# Lipid changes after rimeporide treatment in ATP13A2 knockout human HAP1 cells

ATP13A2 knockout HAP1 cells were treated for 20 hours with rimeporide or PBS vehicle. Their lipids were then profiled by targeted negative-mode LC-MS/MS, including bis(monoacylglycero)phosphate (BMP). Rimeporide inhibits the plasma-membrane sodium-proton exchanger NHE1. ATP13A2 exports polyamines from lysosomes, and its loss causes lysosomal polyamine storage together with secondary BMP accumulation.

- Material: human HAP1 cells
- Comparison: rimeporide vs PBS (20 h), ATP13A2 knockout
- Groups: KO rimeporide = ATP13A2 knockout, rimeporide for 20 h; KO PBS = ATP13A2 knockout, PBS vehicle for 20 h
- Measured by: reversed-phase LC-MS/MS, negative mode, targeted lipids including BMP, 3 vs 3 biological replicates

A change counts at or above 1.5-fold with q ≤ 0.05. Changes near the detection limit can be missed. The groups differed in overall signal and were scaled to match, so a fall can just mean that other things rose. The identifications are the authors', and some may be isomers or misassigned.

Of 64 compounds compared, none was higher and 1 lower in “KO rimeporide” than in “KO PBS”.

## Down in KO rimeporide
molecule	fold	replicates agreeing
BMP 18:1_18:1	1.9-fold	3/3

The change concerns BMP 18:1_18:1, an anionic lipid of late endosomal and lysosomal intralumenal membranes that stimulates β-glucocerebrosidase.